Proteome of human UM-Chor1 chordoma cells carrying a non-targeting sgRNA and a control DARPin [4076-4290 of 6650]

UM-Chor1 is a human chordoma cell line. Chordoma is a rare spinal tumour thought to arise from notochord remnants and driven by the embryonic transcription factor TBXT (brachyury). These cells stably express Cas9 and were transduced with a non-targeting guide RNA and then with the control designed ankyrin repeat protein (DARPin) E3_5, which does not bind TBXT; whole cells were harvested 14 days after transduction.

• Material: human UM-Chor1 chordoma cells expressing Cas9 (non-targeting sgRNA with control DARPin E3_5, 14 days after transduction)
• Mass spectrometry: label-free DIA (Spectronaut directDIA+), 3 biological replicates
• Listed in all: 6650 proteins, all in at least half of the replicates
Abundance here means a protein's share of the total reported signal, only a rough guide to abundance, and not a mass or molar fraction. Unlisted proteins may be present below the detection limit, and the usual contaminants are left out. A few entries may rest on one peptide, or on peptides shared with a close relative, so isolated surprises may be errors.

rank	gene name	accession	amount (ppm)
4076	FBXO3	Q9UK99	15
4077	MECR	Q9BV79	15
4078	CEP41	Q9BYV8	15
4079	SFT2D2	O95562	15
4080	NAV2	Q8IVL1	15
4081	SNX21	Q969T3	15
4082	GOLIM4	O00461	15
4083	DTX2	Q86UW9	15
4084	PPP1R10	Q96QC0	15
4085	FRMD5	Q7Z6J6	15
4086	EGLN1	Q9GZT9	15
4087	PTPMT1	Q8WUK0	15
4088	EIF4G3	O43432	14
4089	SLC37A4	O43826	14
4090	CFAP298	P57076	14
4091	PPP2R3A	Q06190	14
4092	MICU1	Q9BPX6	14
4093	UTP25	Q68CQ4	14
4094	PEF1	Q9UBV8	14
4095	RUNX1	Q01196	14
4096	HLCS	P50747	14
4097	SMG6	Q86US8	14
4098	SELENOO	Q9BVL4	14
4099	DUS3L	Q96G46	14
4100	SLC30A6	Q6NXT4	14
4101	CKMT1A	P12532	14
4102	ORMDL2	Q53FV1	14
4103	UBR1	Q8IWV7	14
4104	PRMT7	Q9NVM4	14
4105	XXYLT1	Q8NBI6	14
4106	PFDN1	O60925	14
4107	TMUB1	Q9BVT8	14
4108	NELFCD	Q8IXH7	14
4109	SLC12A5	Q9H2X9	14
4110	DIAPH2	O60879	14
4111	SNAP23	O00161	14
4112	SMAD2	Q15796	14
4113	ABCB8	Q9NUT2	14
4114	AGTPBP1	Q9UPW5	14
4115	MTPAP	Q9NVV4	14
4116	AP3M2	P53677	14
4117	ANAPC4	Q9UJX5	14
4118	CHD1L	Q86WJ1	14
4119	SMAP2	Q8WU79	14
4120	MED17	Q9NVC6	14
4121	MCOLN1	Q9GZU1	14
4122	POLR2C	P19387	14
4123	MBP	P02686	14
4124	RCN2	Q14257	14
4125	DYRK1A	Q13627	14
4126	CNOT4	O95628	14
4127	TAF7	Q15545	14
4128	PM20D2	Q8IYS1	14
4129	ARL6IP4	Q66PJ3	14
4130	H2AC21	Q8IUE6	14
4131	NAXD	Q8IW45	14
4132	MIF4GD	A9UHW6	14
4133	JTB	O76095	14
4134	AHCTF1	Q8WYP5	14
4135	TGOLN2	O43493	14
4136	HS2ST1	Q7LGA3	14
4137	ZSWIM8	A7E2V4	14
4138	PLSCR3	Q9NRY6	14
4139	CYB5R4	Q7L1T6	14
4140	SELENOS	Q9BQE4	14
4141	ADCY9	O60503	14
4142	NIP7	Q9Y221	14
4143	B3GALT6	Q96L58	14
4144	ANAPC1	Q9H1A4	14
4145	RIOK2	Q9BVS4	14
4146	WDR45	Q9Y484	14
4147	ORC2	Q13416	14
4148	TMEM222	Q9H0R3	14
4149	TTC7B	Q86TV6	14
4150	NHEJ1	Q9H9Q4	14
4151	COX5B	P10606	14
4152	PPIP5K2	O43314	14
4153	PYROXD1	Q8WU10	14
4154	RNF14	Q9UBS8	14
4155	DVL2	O14641	14
4156	NDUFA2	O43678	14
4157	RHOD	O00212	14
4158	H3-7	Q5TEC6	14
4159	RPS6KA3	P51812	14
4160	AZI2	Q9H6S1	14
4161	EPG5	Q9HCE0	14
4162	SPRYD7	Q5W111	14
4163	GKAP1	Q5VSY0	14
4164	RBPJ	Q06330	14
4165	PPAN	Q9NQ55	14
4166	MTSS2	Q765P7	14
4167	PTK2B	Q14289	14
4168	RNF170	Q96K19	14
4169	CST3	P01034	14
4170	BCL2L1	Q07817	14
4171	WDR62	O43379	14
4172	ARL6IP1	Q15041	14
4173	ALG8	Q9BVK2	14
4174	GPATCH4	Q5T3I0	14
4175	HDHD5	Q9BXW7	14
4176	HUS1	O60921	14
4177	NFASC	O94856	14
4178	POLR2G	P62487	14
4179	SYNJ1	O43426	14
4180	AKAP10	O43572	14
4181	BICD2	Q8TD16	14
4182	WWP2	O00308	14
4183	DIPK2A	Q8NDZ4	14
4184	RBKS	Q9H477	14
4185	DYNC1I1	O14576	14
4186	CAMK1D	Q8IU85	14
4187	TJAP1	Q5JTD0	14
4188	PPP6R1	Q9UPN7	14
4189	OS9	Q13438	14
4190	PDCD2L	Q9BRP1	14
4191	CGGBP1	Q9UFW8	14
4192	MRPS35	P82673	14
4193	DCAF10	Q5QP82	14
4194	MCUB	Q9NWR8	14
4195	BCAM	P50895	13
4196	YARS2	Q9Y2Z4	13
4197	TBCEL	Q5QJ74	13
4198	RSF1	Q96T23	13
4199	KLHDC4	Q8TBB5	13
4200	NOL10	Q9BSC4	13
4201	SMAP	O00193	13
4202	ZMYM3	Q14202	13
4203	SNX7	Q9UNH6	13
4204	CCNT1	O60563	13
4205	BLOC1S3	Q6QNY0	13
4206	NDUFA10	O95299	13
4207	MFSD5	Q6N075	13
4208	OSMR	Q99650	13
4209	TPX2	Q9ULW0	13
4210	RSAD2	Q8WXG1	13
4211	KIF23	Q02241	13
4212	ANKLE2	Q86XL3	13
4213	APH1B	Q8WW43	13
4214	PLA2G4A	P47712	13
4215	SURF2	Q15527	13
4216	LRRC8D	Q7L1W4	13
4217	ELOVL5	Q9NYP7	13
4218	PIN4	Q9Y237	13
4219	NEU3	Q9UQ49	13
4220	HTT	P42858	13
4221	ASDURF	L0R819	13
4222	RB1	P06400	13
4223	FAM120B	Q96EK7	13
4224	CYP2U1	Q7Z449	13
4225	NGLY1	Q96IV0	13
4226	PPP4R3A	Q6IN85	13
4227	DARS2	Q6PI48	13
4228	CIAO2A	Q9H5X1	13
4229	APOBEC3F	Q8IUX4	13
4230	PRXL2C	Q7RTV5	13
4231	RABGAP1L	Q5R372	13
4232	ADAM19	Q9H013	13
4233	CLIP2	Q9UDT6	13
4234	GABPA	Q06546	13
4235	RNF167	Q9H6Y7	13
4236	RABEPK	Q7Z6M1	13
4237	XPO4	Q9C0E2	13
4238	HEBP2	Q9Y5Z4	13
4239	MAP1LC3A	Q9H492	13
4240	ARHGAP18	Q8N392	13
4241	LENG1	Q96BZ8	13
4242	MRPS21	P82921	13
4243	TUBGCP4	Q9UGJ1	13
4244	TANC2	Q9HCD6	13
4245	POLD3	Q15054	13
4246	LACTB	P83111	13
4247	TPRG1L	Q5T0D9	13
4248	ITPRIP	Q8IWB1	13
4249	THNSL1	Q8IYQ7	13
4250	ACSF3	Q4G176	13
4251	APAF1	O14727	13
4252	ARHGAP21	Q5T5U3	13
4253	LAMC1	P11047	13
4254	SNTA1	Q13424	13
4255	ORC3	Q9UBD5	13
4256	SRFBP1	Q8NEF9	13
4257	ISG20L2	Q9H9L3	13
4258	FHIP1B	Q8N612	13
4259	SEPSECS	Q9HD40	13
4260	BIRC6	Q9NR09	13
4261	TREX1	Q9NSU2	13
4262	TCF25	Q9BQ70	13
4263	CNOT2	Q9NZN8	13
4264	DPF2	Q92785	13
4265	TRMT5	Q32P41	13
4266	PRKCI	P41743	13
4267	KRIT1	O00522	13
4268	CCPG1	Q9ULG6	13
4269	METTL2B	Q6P1Q9	13
4270	STX17	P56962	13
4271	SPG7	Q9UQ90	13
4272	POLR3C	Q9BUI4	13
4273	UBE2G2	P60604	13
4274	RDH10	Q8IZV5	13
4275	PIK3CB	P42338	13
4276	RNF13	O43567	13
4277	WDR41	Q9HAD4	13
4278	YOD1	Q5VVQ6	13
4279	CCDC80	Q76M96	13
4280	OSGEPL1	Q9H4B0	13
4281	PFKFB4	Q16877	13
4282	FNBP1L	Q5T0N5	13
4283	ASH2L	Q9UBL3	13
4284	LHPP	Q9H008	13
4285	LRRC8E	Q6NSJ5	13
4286	LCP1	P13796	13
4287	MOB1A	Q9H8S9	13
4288	MRPS14	O60783	13
4289	STX8	Q9UNK0	13
4290	CHTOP	Q9Y3Y2	13